== Gallus gallus FAM20B Fam20C domain-containing protein ==

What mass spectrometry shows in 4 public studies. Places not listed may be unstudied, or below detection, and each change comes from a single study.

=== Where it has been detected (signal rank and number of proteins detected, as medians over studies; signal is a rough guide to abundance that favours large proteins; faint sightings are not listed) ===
brain  #3100 of 6300 (1 study)
chondrogenic micromass culture  #3500 of 5900 (1 study)
liver  #3500 of 5300 (1 study)

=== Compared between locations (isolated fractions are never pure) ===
migrasomes (collagen) vs cell body [Gallus gallus embryo cells]: 4.5x higher (n=3)
migrasomes (trypsin) vs cell body [Gallus gallus embryo cells]: 3.1x higher (n=2)